== Rattus norvegicus Ace (Angiotensin-converting enzyme) ==

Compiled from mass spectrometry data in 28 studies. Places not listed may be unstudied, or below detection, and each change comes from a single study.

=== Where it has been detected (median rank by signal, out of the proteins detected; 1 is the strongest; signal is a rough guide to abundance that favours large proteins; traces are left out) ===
• lung: no. 200 of 5100 (3 studies, 200 to 580)
• intestinal fluid: no. 69 of 480 (1 study)
• spermatids: no. 240 of 4200 (1 study)
• spermatocytes: no. 290 of 4300 (1 study)
• testis: no. 320 of 3000 (4 studies, 260 to 700)
• cerebrospinal fluid: no. 190 of 990 (1 study)
• urine: no. 450 of 1900 (1 study)
• neurointermediate lobe of pituitary: no. 950 of 7400 (2 studies, 830 to 1100)
• Sertoli cells: no. 830 of 4400 (1 study)
• prostate: no. 1500 of 3900 (1 study)
• hippocampus: no. 2500 of 7300 (2 studies, 2300 to 2700)
• spinal cord: no. 3200 of 7100 (1 study)
• brain: no. 3100 of 6100 (2 studies, 2100 to 4000)
• submandibular gland: no. 2700 of 4700 (1 study)
• PC12 cells: no. 2400 of 3600 (1 study)
• heart: no. 2700 of 4300 (2 studies, 1200 to 4200)
• nucleus accumbens: no. 3400 of 5900 (2 studies, 2800 to 4000)
• right atrium: no. 3500 of 5700 (1 study)
• left atrium: no. 3600 of 5600 (1 study)
• bone marrow mesenchymal stromal cells: no. 4700 of 7300 (1 study)

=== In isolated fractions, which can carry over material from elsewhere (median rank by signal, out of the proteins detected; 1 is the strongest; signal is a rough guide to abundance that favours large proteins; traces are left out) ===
• PC12 cells, culture medium: no. 510 of 1900 (1 study)
• cultured neuronal cells, culture medium: no. 770 of 2900 (1 study)

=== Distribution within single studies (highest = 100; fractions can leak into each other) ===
• lung 100, testis 75, brain 4, skeletal muscle 2, down to kidney 1
• lung 100, testis 85, skeletal muscle 7, kidney 4

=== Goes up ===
• right cerebral cortex of adult rats; MCAO with 7 days reperfusion vs sham: 1.9-fold (n=4)
• right cerebral cortex of adult rats; MCAO with 14 days reperfusion vs sham: 2.7-fold (n=4)

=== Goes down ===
• angiotumoroids of primary rat breast tumor cells co-cultured with adipose-derived microvascular fragments in low-attachment culture vs spheroids of rat adipose-derived microvascular fragments grown in low-attachment culture; angiotumoroid (tumor cells plus microvascular fragments) vs microvascular fragment spheroid: quantified only in MVF spheroid (n=4)

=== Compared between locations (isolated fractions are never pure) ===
• Rattus norvegicus; kidney vs lung: 84-fold lower (n=8, technical repeats)
• heart tissue of rats; left atrium vs left ventricle: 2.6-fold higher (n=3)
• Rattus norvegicus; lung vs kidney: 21-fold higher (n=4)
• heart tissue of rats; right atrium vs right ventricle: 2.9-fold higher (n=3)
• Rattus norvegicus; testis vs liver, both fresh frozen: quantified only in testis frozen (n=4)
• Rattus norvegicus; testis vs kidney: 20-fold higher (n=4)